## NDUFA13 NADH dehydrogenase [ubiquinone] 1 alpha subcomplex subunit 13 in Macaca fascicularis

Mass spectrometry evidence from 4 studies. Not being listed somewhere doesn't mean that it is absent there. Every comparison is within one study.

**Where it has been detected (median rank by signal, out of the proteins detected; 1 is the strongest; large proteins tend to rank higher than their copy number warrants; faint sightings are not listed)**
- sperm  no. 270 of 1500 (1 study)
- cerebral cortex  no. 540 of 5300 (1 study)
- spinal cord  no. 900 of 5200 (1 study)
- liver  no. 1200 of 4300 (1 study)

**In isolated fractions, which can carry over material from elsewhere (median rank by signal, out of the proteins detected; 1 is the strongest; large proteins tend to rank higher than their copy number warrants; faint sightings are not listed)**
- cerebral cortex, synaptosomes  no. 540 of 7900 (1 study)